# Exoribonuclease 2 (rnb) in Proteus mirabilis

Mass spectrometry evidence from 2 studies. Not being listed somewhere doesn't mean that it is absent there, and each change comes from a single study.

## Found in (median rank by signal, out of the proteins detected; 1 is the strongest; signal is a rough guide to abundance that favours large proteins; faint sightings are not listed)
* cultured cells: no. 270 of 1700 (1 study)
* biofilm (Proteus mirabilis with Escherichia coli): no. 1200 of 5300 (1 study)
* biofilm (Proteus mirabilis with Escherichia coli with Enterococcus faecalis): no. 1300 of 5700 (1 study)
* biofilm (Proteus mirabilis with Enterococcus faecalis): no. 1300 of 5000 (1 study)